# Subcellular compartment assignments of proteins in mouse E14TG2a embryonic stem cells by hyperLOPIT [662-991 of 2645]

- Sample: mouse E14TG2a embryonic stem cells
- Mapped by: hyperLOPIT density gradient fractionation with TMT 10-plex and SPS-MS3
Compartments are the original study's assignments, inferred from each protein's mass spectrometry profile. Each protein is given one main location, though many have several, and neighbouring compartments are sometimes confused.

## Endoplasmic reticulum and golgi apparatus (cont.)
- Inositol 1,4,5-trisphosphate-gated calcium channel ITPR1 (Itpr1)
- Inositol 1,4,5-trisphosphate-gated calcium channel ITPR3 (Itpr3)
- Protein ITPRID2 (Itprid2)	UniProt gives cytoplasm
- Protein jagunal homolog 1 (Jagn1)
- 3-ketodihydrosphingosine reductase (Kdsr)
- Dolichyl-diphosphooligosaccharide--protein glycosyltransferase subunit KCP2 (Krtcap2)
- Kinectin (Ktn1)
- Lysocardiolipin acyltransferase 1 (Lclat1)
- Lipid droplet-associated hydrolase (Ldah)
- LEM domain-containing protein 2 (Lemd2)	UniProt gives nucleus and cytoplasm
- Protein ERGIC-53 (Lman1)
- Vesicular integral-membrane protein VIP36 (Lman2)
- VIP36-like protein (Lman2l)
- Lipase maturation factor 1 (Lmf1)
- Lipase maturation factor 2 (Lmf2)
- Endoplasmic reticulum junction formation protein lunapark (Lnpk)
- Lysophosphatidylcholine acyltransferase 1 (Lpcat1)
- Lysophospholipid acyltransferase 5 (Lpcat3)
- Alpha-2-macroglobulin receptor-associated protein (Lrpap1)
- Leucine-rich repeat-containing protein 59 (Lrrc59)
- Large subunit GTPase 1 homolog (Lsg1)
- Lanosterol synthase (Lss)
- Macoilin (Maco1)
- Dolichyl-diphosphooligosaccharide--protein glycosyltransferase subunit MAGT1 (Magt1)
- Mannosyl-oligosaccharide 1,2-alpha-mannosidase IB (Man1a2)
- Alpha-mannosidase 2 (Man2a1)
- Mesencephalic astrocyte-derived neurotrophic factor (Manf)
- E3 ubiquitin-protein ligase MARCHF6 (Marchf6)
- Membrane-bound acylglycerophosphatidylinositol O-acyltransferase MBOAT7 (Mboat7)
- Membrane-bound transcription factor site-1 protease (Mbtps1)
- Multiple coagulation factor deficiency protein 2 homolog (Mcfd2)
- LRP chaperone MESD (Mesd)
- Mesoderm-specific transcript protein (Mest)
- Major facilitator superfamily domain-containing protein 10 (Mfsd10)	UniProt gives nucleus and cell membrane
- Alpha-1,6-mannosyl-glycoprotein 2-beta-N-acetylglucosaminyltransferase (Mgat2)
- Melanoma inhibitory activity protein 2 (Mia2)
- Transport and Golgi organization protein 1 homolog (Mia3)
- Multiple inositol polyphosphate phosphatase 1 (Minpp1)
- Malectin (Mlec)
- ER membrane protein complex subunit 5 (Mmgt1)
- Mannosyl-oligosaccharide glucosidase (Mogs)
- Motile sperm domain-containing protein 2 (Mospd2)
- Mannose-P-dolichol utilization defect 1 protein (Mpdu1)
- Methylsterol monooxygenase 1 (Msmo1)
- Protein LYRIC (Mtdh)
- Myeloid-derived growth factor (Mydgf)
- Neutral cholesterol ester hydrolase 1 (Nceh1)
- BOS complex subunit NCLN (Ncln)
- Neudesin (Nenf)
- BOS complex subunit NOMO1 (Nomo1)
- Sterol-4-alpha-carboxylate 3-dehydrogenase, decarboxylating (Nsdhl)
- Nucleobindin-1 (Nucb1)
- Dehydrodolichyl diphosphate synthase complex subunit Nus1 (Nus1)
- 2'-5'-oligoadenylate synthase 1A (Oas1a)
- Protein odr-4 homolog (Odr4)
- 2-oxoglutarate and iron-dependent oxygenase domain-containing protein 3 (Ogfod3)
- ORM1-like protein 2 (Ormdl2)
- Protein OS-9 (Os9)
- Oxysterol-binding protein 1 (Osbp)
- Oxysterol-binding protein-related protein 5 (Osbpl5)
- Prolyl 3-hydroxylase 1 (P3h1)
- Prolyl 4-hydroxylase subunit alpha-1 (P4ha1)
- Prolyl 4-hydroxylase subunit alpha-2 (P4ha2)
- Protein disulfide-isomerase (P4hb)
- Prenylcysteine oxidase 1-like (Pcyox1l)	UniProt gives secreted
- Protein disulfide-isomerase A3 (Pdia3)
- Protein disulfide-isomerase A4 (Pdia4)
- Protein disulfide-isomerase A5 (Pdia5)
- Protein disulfide-isomerase A6 (Pdia6)
- GPI inositol-deacylase (Pgap1)
- Membrane-associated progesterone receptor component 1 (Pgrmc1)
- Membrane-associated progesterone receptor component 2 (Pgrmc2)
- GPI alpha-1,2-mannosyltransferase 3 (Pigb)
- GPI-anchor transamidase (Pigk)
- Phosphatidylinositol N-acetylglucosaminyltransferase subunit Q (Pigq)
- GPI-anchor transamidase component PIGS (Pigs)
- GPI-anchor transamidase component PIGT (Pigt)
- GPI-anchor transamidase component PIGU (Pigu)
- GPI alpha-1,4-mannosyltransferase I, stabilizing subunit (Pigx)
- Polycystin-2 (Pkd2)
- Group XIIA secretory phospholipase A2 (Pla2g12a)	UniProt gives secreted and cytoplasm
- 1-phosphatidylinositol 4,5-bisphosphate phosphodiesterase eta-1 (Plch1)	UniProt gives cytoplasm and membrane
- Procollagen-lysine,2-oxoglutarate 5-dioxygenase 1 (Plod1)
- Procollagen-lysine,2-oxoglutarate 5-dioxygenase 2 (Plod2)
- Multifunctional procollagen lysine hydroxylase and glycosyltransferase LH3 (Plod3)
- Patatin-like phospholipase domain-containing protein 6 (Pnpla6)
- GDP-fucose protein O-fucosyltransferase 1 (Pofut1)
- GDP-fucose protein O-fucosyltransferase 2 (Pofut2)
- Protein O-glucosyltransferase 1 (Poglut1)
- Protein O-glucosyltransferase 2 (Poglut2)
- NADPH--cytochrome P450 reductase (Por)
- Peptidyl-prolyl cis-trans isomerase B (Ppib)
- PRA1 family protein 2 (Praf2)	UniProt gives endosome membrane
- Peroxiredoxin-4 (Prdx4)
- Guanine nucleotide-exchange factor SEC12 (Preb)
- Glucosidase 2 subunit beta (Prkcsh)
- Vitamin K-dependent protein S (Pros1)	UniProt gives secreted
- Phosphatidylserine synthase 1 (Ptdss1)
- Phosphatidylserine synthase 2 (Ptdss2)
- Tyrosine-protein phosphatase non-receptor type 1 (Ptpn1)
- UPF0729 protein C18orf32 homolog (Q91WE4)
- Ras-related protein Rab-24 (Rab24)	UniProt gives cytoplasm and cytosol
- Rab3 GTPase-activating protein catalytic subunit (Rab3gap1)
- Rab-like protein 3 (Rabl3)
- CAAX prenyl protease 2 (Rce1)
- Reticulocalbin-1 (Rcn1)
- Reticulocalbin-2 (Rcn2)
- Reticulocalbin-3 (Rcn3)
- Retinol dehydrogenase 11 (Rdh11)
- Receptor expression-enhancing protein 6 (Reep6)
- Protein RER1 (Rer1)
- RAD50-interacting protein 1 (Rint1)
- E3 ubiquitin-protein ligase RNF185 (Rnf185)
- Dolichyl-diphosphooligosaccharide--protein glycosyltransferase subunit 1 (Rpn1)
- Dolichyl-diphosphooligosaccharide--protein glycosyltransferase subunit 2 (Rpn2)
- Ribosome-binding protein 1 (Rrbp1)
- Reticulon-1 (Rtn1)
- Reticulon-4 (Rtn4)
- RUS family member 1 (Rusf1)
- Phosphatidylinositol-3-phosphatase SAC1 (Sacm1l)
- Store-operated calcium entry-associated regulatory factor (Saraf)
- SAYSvFN domain-containing protein 1 (Saysd1)
- Lathosterol oxidase (Sc5d)
- Stearoyl-CoA desaturase 2 (Scd2)
- Sec1 family domain-containing protein 1 (Scfd1)
- Sec1 family domain-containing protein 2 (Scfd2)
- Stromal cell-derived factor 2 (Sdf2)	UniProt gives secreted
- Stromal cell-derived factor 2-like protein 1 (Sdf2l1)
- 45 kDa calcium-binding protein (Sdf4)
- Signal peptidase complex catalytic subunit SEC11A (Sec11a)
- Signal peptidase complex catalytic subunit SEC11C (Sec11c)
- Vesicle-trafficking protein SEC22b (Sec22b)
- Protein transport protein Sec61 subunit alpha isoform 1 (Sec61a1)
- Protein transport protein Sec61 subunit beta (Sec61b)
- Translocation protein SEC62 (Sec62)
- Translocation protein SEC63 homolog (Sec63)
- Protein sel-1 homolog 1 (Sel1l)
- Selenoprotein F (Selenof)
- Selenoprotein K (Selenok)
- Selenoprotein S (Selenos)
- Serpin H1 (Serpinh1)
- Sphingosine-1-phosphate lyase 1 (Sgpl1)
- Sigma non-opioid intracellular receptor 1 (Sigmar1)
- Nucleotide exchange factor SIL1 (Sil1)
- Long-chain fatty acid transport protein 1 (Slc27a1)	UniProt gives cell membrane and mitochondrion
- Long-chain fatty acid transport protein 2 (Slc27a2)
- Long-chain fatty acid transport protein 4 (Slc27a4)
- Proton-coupled zinc antiporter SLC30A5 (Slc30a5)
- Acetyl-coenzyme A transporter 1 (Slc33a1)
- UDP-N-acetylglucosamine transporter (Slc35a3)
- Solute carrier family 38 member 10 (Slc38a10)
- Zinc transporter SLC39A7 (Slc39a7)
- Sarcolemmal membrane-associated protein (Slmap)
- Sphingomyelin phosphodiesterase 2 (Smpd2)	UniProt gives cell membrane
- Sorting nexin-14 (Snx14)	UniProt gives lysosome and late endosome membrane
- Sterol O-acyltransferase 1 (Soat1)
- Signal peptidase complex subunit 1 (Spcs1)
- Signal peptidase complex subunit 2 (Spcs2)
- Serine palmitoyltransferase 1 (Sptlc1)
- Serine palmitoyltransferase 2 (Sptlc2)
- Squalene monooxygenase (Sqle)
- Signal recognition particle receptor subunit alpha (Srpra)
- Signal recognition particle receptor subunit beta (Srprb)
- Translocon-associated protein subunit alpha (Ssr1)
- Translocon-associated protein subunit gamma (Ssr3)
- Translocon-associated protein subunit delta (Ssr4)
- Stromal interaction molecule 1 (Stim1)
- Dolichyl-diphosphooligosaccharide--protein glycosyltransferase subunit STT3A (Stt3a)
- Dolichyl-diphosphooligosaccharide--protein glycosyltransferase subunit STT3B (Stt3b)
- Syntaxin-18 (Stx18)
- Inactive C-alpha-formylglycine-generating enzyme 2 (Sumf2)
- E3 ubiquitin-protein ligase synoviolin (Syvn1)
- Transmembrane anterior posterior transformation protein 1 (Tapt1)	UniProt gives cytoplasm and cytoskeleton
- Transducin beta-like protein 2 (Tbl2)
- Very-long-chain enoyl-CoA reductase (Tecr)
- Testis-expressed protein 2 (Tex2)
- Protein THEM6 (Them6)	UniProt gives secreted
- TM2 domain-containing protein 3 (Tm2d3)
- Delta(14)-sterol reductase TM7SF2 (Tm7sf2)
- Transmembrane 9 superfamily member 3 (Tm9sf3)
- Calcium load-activated calcium channel (Tmco1)
- Transmembrane emp24 domain-containing protein 1 (Tmed1)
- Transmembrane emp24 domain-containing protein 10 (Tmed10)
- Transmembrane emp24 domain-containing protein 4 (Tmed4)
- Transmembrane emp24 domain-containing protein 5 (Tmed5)
- Transmembrane emp24 domain-containing protein 9 (Tmed9)
- Voltage-gated monoatomic cation channel TMEM109 (Tmem109)
- Transmembrane protein 115 (Tmem115)
- Transmembrane protein 120A (Tmem120a)
- Transmembrane protein 131 (Tmem131)
- BOS complex subunit TMEM147 (Tmem147)
- Protein kish-A (Tmem167a)
- Transmembrane protein 205 (Tmem205)
- Transmembrane protein 214 (Tmem214)
- Transmembrane protein 33 (Tmem33)
- Trimeric intracellular cation channel type B (Tmem38b)
- Transmembrane protein 41A (Tmem41a)
- Transmembrane protein 41B (Tmem41b)
- Protein O-mannosyl-transferase TMTC3 (Tmtc3)
- Thioredoxin-related transmembrane protein 1 (Tmx1)
- Thioredoxin-related transmembrane protein 2 (Tmx2)
- Protein disulfide-isomerase TMX3 (Tmx3)
- Thioredoxin-related transmembrane protein 4 (Tmx4)
- Torsin-1A (Tor1a)
- Torsin-1B (Tor1b)
- Torsin-3A (Tor3a)
- Tripartite motif-containing protein 59 (Trim59)
- Tumor protein p53-inducible protein 11 (Trp53i11)
- Dolichyl-diphosphooligosaccharide--protein glycosyltransferase subunit TUSC3 (Tusc3)
- Twisted gastrulation protein homolog 1 (Twsg1)	UniProt gives secreted
- Thioredoxin domain-containing protein 12 (Txndc12)
- Thioredoxin domain-containing protein 15 (Txndc15)	UniProt gives cell projection and cilium membrane
- Thioredoxin domain-containing protein 5 (Txndc5)
- S-adenosyl-L-methionine-dependent tRNA 4-demethylwyosine synthase TYW1 (Tyw1)
- Ubiquitin-conjugating enzyme E2 G2 (Ube2g2)
- Ubiquitin-conjugating enzyme E2 J1 (Ube2j1)
- UBX domain-containing protein 4 (Ubxn4)
- Ubiquitin-fold modifier-conjugating enzyme 1 (Ufc1)
- E3 UFM1-protein ligase 1 (Ufl1)
- Ubiquitin-fold modifier 1 (Ufm1)	UniProt gives nucleus and cytoplasm
- Ufm1-specific protease 2 (Ufsp2)
- UDP-glucose:glycoprotein glucosyltransferase 1 (Uggt1)
- Vesicle transport protein USE1 (Use1)
- Ubiquitin carboxyl-terminal hydrolase 33 (Usp33)	UniProt gives cytoplasm and perinuclear region
- Vesicle-associated membrane protein-associated protein B (Vapb)
- Vitamin K epoxide reductase complex subunit 1 (Vkorc1)
- Vacuolar ATPase assembly protein VMA12 (Vma12)
- Vacuolar ATPase assembly integral membrane protein Vma21 (Vma21)
- Vacuolar ATPase assembly protein VMA22 (Vma22)
- Serine/threonine-protein kinase VRK2 (Vrk2)
- PAT complex subunit Asterix (Wdr83os)
- Wolframin (Wfs1)
- WW domain-containing oxidoreductase (Wwox)
- Xyloside xylosyltransferase 1 (Xxylt1)
- Protein YIF1A (Yif1a)
- Protein YIPF5 (Yipf5)
- Palmitoyltransferase ZDHHC13 (Zdhhc13)
- Palmitoyltransferase ZDHHC17 (Zdhhc17)
- Probable palmitoyltransferase ZDHHC24 (Zdhhc24)
- Palmitoyltransferase ZDHHC3 (Zdhhc3)
- Palmitoyltransferase ZDHHC6 (Zdhhc6)
- Zinc finger protein-like 1 (Zfpl1)
- Protrudin (Zfyve27)
- Centromere/kinetochore protein zw10 homolog (Zw10)

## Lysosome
- ATP-binding cassette sub-family B member 6 (Abcb6)
- Lysosomal acid phosphatase (Acp2)
- Acid ceramidase (Asah1)
- V-type proton ATPase 116 kDa subunit a 4 (Atp6v0a4)	UniProt gives apical cell membrane and basolateral cell membrane
- Phospholipid-transporting ATPase IA (Atp8a1)	UniProt gives cytoplasmic vesicle and secretory vesicle
- All-trans retinoic acid-induced differentiation factor (Atraid)
- BLOC-1-related complex subunit 5 (Borcs5)
- H(+)/Cl(-) exchange transporter 6 (Clcn6)
- Bis(monoacylglycero)phosphate synthase CLN5 (Cln5)
- Di-N-acetylchitobiase (Ctbs)
- Lysosomal protective protein (Ctsa)
- Cathepsin B (Ctsb)
- Dipeptidyl peptidase 1 (Ctsc)
- Cathepsin D (Ctsd)
- Cathepsin F (Ctsf)
- Procathepsin L (Ctsl)
- Cathepsin Z (Ctsz)
- Deoxyribonuclease-2-alpha (Dnase2)
- Dipeptidyl peptidase 2 (Dpp7)
- Mammalian ependymin-related protein 1 (Epdr1)
- Tissue alpha-L-fucosidase (Fuca1)
- Plasma alpha-L-fucosidase (Fuca2)	UniProt gives secreted
- Lysosomal alpha-glucosidase (Gaa)
- Galactocerebrosidase (Galc)
- Lysosomal acid glucosylceramidase (Gba1)
- Alpha-galactosidase A (Gla)
- Ganglioside GM2 activator (Gm2a)
- N-acetylglucosamine-6-sulfatase (Gns)
- Progranulin (Grn)
- Beta-glucuronidase (Gusb)
- Beta-hexosaminidase subunit alpha (Hexa)
- Beta-hexosaminidase subunit beta (Hexb)
- Gamma-interferon-inducible lysosomal thiol reductase (Ifi30)
- Lysosome-associated membrane glycoprotein 2 (Lamp2)
- Ragulator complex protein LAMTOR1 (Lamtor1)
- Ragulator complex protein LAMTOR3 (Lamtor3)
- Legumain (Lgmn)
- Lysosomal acid lipase/cholesteryl ester hydrolase (Lipa)
- Lysosomal cobalamin transport escort protein LMBD1 (Lmbrd1)
- LysM and putative peptidoglycan-binding domain-containing protein 4 (Lysmd4)
- Lysosomal alpha-mannosidase (Man2b1)
- Beta-mannosidase (Manba)
- Lysosomal dipeptide transporter MFSD1 (Mfsd1)
- Myoferlin (Myof)	UniProt gives cell membrane and nucleus
- Alpha-N-acetylgalactosaminidase (Naga)
- N-acetylglucosamine-1-phosphodiester alpha-N-acetylglucosaminidase (Nagpa)	UniProt gives Golgi
- Sialidase-1 (Neu1)
- NPC intracellular cholesterol transporter 1 (Npc1)
- NPC intracellular cholesterol transporter 2 (Npc2)
- Phosphatidylinositol 4-kinase type 2-alpha (Pi4k2a)
- Type 1 phosphatidylinositol 4,5-bisphosphate 4-phosphatase (Pip4p1)
- Type 2 phosphatidylinositol 4,5-bisphosphate 4-phosphatase (Pip4p2)
- Lysosomal phospholipase A and acyltransferase (Pla2g15)
- Putative phospholipase B-like 2 (Plbd2)
- 5'-3' exonuclease PLD3 (Pld3)
- Palmitoyl-protein thioesterase 1 (Ppt1)
- Lysosomal thioesterase PPT2 (Ppt2)
- Lysosomal Pro-X carboxypeptidase (Prcp)
- Prosaposin (Psap)
- Regulator of MON1-CCZ1 complex (Rmc1)
- Lysosome membrane protein 2 (Scarb2)
- Retinoid-inducible serine carboxypeptidase (Scpep1)	UniProt gives secreted
- Sialate O-acetylesterase (Siae)
- SID1 transmembrane family member 2 (Sidt2)
- Natural resistance-associated macrophage protein 2 (Slc11a2)
- Solute carrier family 12 member 9 (Slc12a9)
- Sialin (Slc17a5)
- Solute carrier family 35 member F2 (Slc35f2)
- Sodium-coupled neutral amino acid transporter 7 (Slc38a7)
- Protein spinster homolog 1 (Spns1)
- Syntaxin-7 (Stx7)
- Transmembrane 7 superfamily member 3 (Tm7sf3)	UniProt gives cell membrane
- Transmembrane protein 106B (Tmem106b)
- Transmembrane protein 59 (Tmem59)
- Mechanosensitive cation channel TMEM63A (Tmem63a)
- Transmembrane protein 87A (Tmem87a)	UniProt gives cell membrane and Golgi
- Tripeptidyl-peptidase 1 (Tpp1)
- Tetraspanin-6 (Tspan6)
- Vesicle-associated membrane protein 7 (Vamp7)

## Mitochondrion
- Alanine--tRNA ligase, mitochondrial (Aars2)
- Iron-sulfur clusters transporter ABCB7, mitochondrial (Abcb7)
- Mitochondrial potassium channel ATP-binding subunit (Abcb8)
- Palmitoyl-protein thioesterase ABHD10, mitochondrial (Abhd10)
- sn-1-specific diacylglycerol lipase ABHD11 (Abhd11)
- 3-ketoacyl-CoA thiolase, mitochondrial (Acaa2)
- Acyl-CoA dehydrogenase family member 10 (Acad10)